Uncharacterized protein (Rmet_2243), Cupriavidus metallidurans [Q1LL54]

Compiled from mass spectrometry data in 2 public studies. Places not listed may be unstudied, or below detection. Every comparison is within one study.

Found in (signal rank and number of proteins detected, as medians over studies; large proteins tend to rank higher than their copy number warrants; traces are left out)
* cultured cells | #950 of 1900 (2 studies, 790 to 1100)

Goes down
* copper ions (3 days) vs untreated — Cupriavidus metallidurans CH34 cells in mineral water — 2.5x (n=3)
* copper ions (4 days) vs untreated — Cupriavidus metallidurans CH34 cells in mineral water — 2.5x (n=3)